# Homo sapiens PINLYP – phospholipase A2 inhibitor and Ly6/PLAUR domain-containing protein

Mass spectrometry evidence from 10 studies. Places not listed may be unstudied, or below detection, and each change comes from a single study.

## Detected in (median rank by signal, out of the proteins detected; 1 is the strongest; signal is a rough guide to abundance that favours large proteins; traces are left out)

  sperm  #1100 of 5000 (3 studies, 570 to 6000)
  THP-1 macrophages  #1900 of 3200 (3 studies, 1000 to 2100)
  THP-1 macrophages (Homo sapiens with Vaccinia virus)  #3000 of 7200 (1 study)

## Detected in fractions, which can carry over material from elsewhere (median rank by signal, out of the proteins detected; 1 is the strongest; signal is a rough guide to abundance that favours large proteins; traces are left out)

  THP-1 macrophages, culture medium  #64 of 1200 (1 study)

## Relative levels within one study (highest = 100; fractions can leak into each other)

  fractions of neural stem cells: nucleus 100, whole 38, cytosol 26

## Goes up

  early-stage non-small cell lung cancer tumours; squamous cell carcinoma vs adenocarcinoma: 1.4× (n=32)
  early-stage non-small cell lung cancer tumours; large cell neuroendocrine carcinoma vs adenocarcinoma: 2.1× (n=10)
  serum-free conditioned medium from PMA-differentiated human THP-1 macrophages; M1 polarisation (IFN-γ and LPS) vs unpolarised M0: quantified only in M1 (n=3)

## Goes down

  PMA-differentiated human THP-1 macrophages; MVA infection (4 h) vs mock-infected (4 h): 1.6× (n=2)
  PMA-differentiated human THP-1 macrophages; MVA infection (12 h) vs mock-infected (12 h): 1.9× (n=2)
  PMA-differentiated human THP-1 macrophages; MVA infection with cytosine arabinoside (12 h) vs mock-infected (12 h): 1.8× (n=2)

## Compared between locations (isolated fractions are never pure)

  human neural stem cells; nucleus vs whole cell input: 2.7× higher (n=4)
  human neural stem cells; nucleus vs cytosol: 3.9× higher (n=4)